== Metabolites detected in normal human pancreas tissue by negative-mode LC-MS [1-140 of 280] ==

Normal pancreas tissue from people with or without pancreatic cancer was analysed by untargeted reversed-phase liquid chromatography–mass spectrometry in negative ion mode, which favours acidic compounds such as fatty acids and phosphorylated metabolites. The pancreas is largely acinar tissue producing digestive enzymes, including lipases and phospholipases. Many identifications are tentative.

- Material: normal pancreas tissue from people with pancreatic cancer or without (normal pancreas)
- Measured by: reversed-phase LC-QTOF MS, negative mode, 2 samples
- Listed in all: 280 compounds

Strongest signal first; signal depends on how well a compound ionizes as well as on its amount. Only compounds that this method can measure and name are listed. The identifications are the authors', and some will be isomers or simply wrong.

1. Arachidonic acid
2. LPE 18:0 (tentative)
3. MG 18:1
4. LPE 18:1 (tentative)
5. Palmitoleic acid
6. LPI 16:0 (tentative)
7. FA 22:5 (tentative)
8. 7Z,10Z,13Z,16Z-Docosatetraenoic acid or Adrenic acid
9. Dihomo-gamma-linolenic acid (tentative)
10. Tryptophan (tentative)
11. Myristic acid
12. LPE 16:0 or LPE P-16:1 (tentative) or LPE 16:0 or LPE P-16:0 (tentative)
13. MG 14:0
14. gamma-Linolenic acid
15. Phenylalanine
16. Threonic acid (tentative)
17. Cholesterol sulfate | found in 1 of 2
18. LPI 20:4 (tentative)
19. Dihomo-linoleic acid (tentative)
20. Pantothenic acid
21. Heptadecanoic acid
22. LPE 18:2 (tentative)
23. Inosine | found in 1 of 2
24. 5-Hydroxyindoleacetic acid | found in 1 of 2
25. Xanthine
26. AMP
27. NAD+
28. N-Acetylmethionine | found in 1 of 2
29. Myristoleic acid
30. Hexitol
31. Glycerophosphate
32. Malic acid
33. Uridine
34. Glutamic acid
35. Aminopentanoic acid
36. Methionine
37. FA 17:1 (tentative)
38. Lauric acid
39. Pyroglutamic acid
40. Dopamine 3-O-sulfate (tentative)
41. FA 19:1 (tentative)
42. 9(10)-EpOME (tentative)
43. Guanosine
44. LPE 20:4 (tentative)
45. myo-Inositol
46. Glutamine
47. Hexose
48. Aspartic acid
49. Galactosamine
50. Glycodeoxycholic acid or Glycochenodeoxycholic acid (tentative)
51. N-Acetylaspartic acid
52. Prostaglandin E1 (tentative)
53. Dihydrouracil
54. Prostaglandin F2alpha (tentative)
55. Lactic acid
56. Uracil
57. S-Adenosylhomocysteine
58. Taurine
59. Phosphoethanolamine
60. Leukotriene A4 (tentative)
61. Fumaric acid
62. Citric acid
63. Glycocholic acid
64. Gluconic acid
65. Glycerophosphocholine
66. Phosphate
67. Taurochenodeoxycholic acid (tentative)
68. Proline
69. Glycerol phosphate
70. Nicotinamide
71. Uric acid
72. Decanoic acid
73. Urocanic acid
74. 15-HETE (tentative)
75. CMP
76. Taurocholic acid (tentative)
77. Aminohydroxybutanoic acid
78. Cytidine
79. ADP
80. Dodecenoic acid (tentative) or FA 12:1 (tentative)
81. Prostaglandin G2 (tentative)
82. N-Formylmethionine
83. Dethiobiotin
84. UDP-N-acetylglucosamine
85. N,N'-Diacetylcystine
86. Ribitol
87. Succinic acid
88. Maleimide
89. Phosphocholine
90. Prostaglandin E3 (tentative)
91. Thyrotropin releasing hormone
92. Stearidonic acid (tentative)
93. Androsterone sulfate (tentative)
94. 2-Oxo-3-hydroxy-4-phosphobutanoic acid (tentative)
95. Carnosine
96. FAD
97. 5-Hydroxytryptophan
98. Urocortisone (tentative)
99. Nonanoic acid
100. Asparagine
101. Ophthalmic acid
102. Phosphoric acid | found in 1 of 2
103. N-Oleoylglycine
104. ADP-glucose
105. Hippuric acid
106. 2-Hydroxystearic acid (tentative) | found in 1 of 2
107. GMP
108. N-Acetylcysteine
109. Cortisol 21-acetate
110. Serine
111. Tridecanoic acid
112. Octadecanedioic acid (tentative)
113. Adenine | found in 1 of 2
114. Hexose phosphate
115. Lumichrome
116. Thiamine
117. Stachyose
118. 13-HPODE (tentative) | found in 1 of 2
119. Phosphoserine
120. N-Acetyltryptophan
121. Creatine | found in 1 of 2
122. Methyl beta-D-galactoside
123. Aminobutyric acid
124. Aconitic acid (tentative)
125. Dehydroepiandrosterone sulfate
126. Octanoic acid
127. N-Acetylneuraminic acid
128. Raffinose
129. Hexadecanedioic acid (tentative) | found in 1 of 2
130. Pregnenolone monosulfate (tentative)
131. Alanine or Sarcosine
132. 17beta-Hydroxyandrostan-3-one
133. Hydroxyisovaleric acid (tentative)
134. Cystine
135. Fructose 1,6-bisphosphate
136. UMP
137. 6-Phosphogluconic acid
138. 4-Coumaric acid
139. Xanthosine
140. Ribose 5-phosphate

Free fatty acids, especially arachidonic acid and other polyunsaturated species such as adrenic and dihomo-gamma-linolenic acid, lead the list alongside lysophosphatidylethanolamines and lysophosphatidylinositols. Pancreatic tissue is rich in phospholipase and lipase activity, so part of this free fatty acid and lysophospholipid signal may arise from lipid breakdown after the tissue was removed.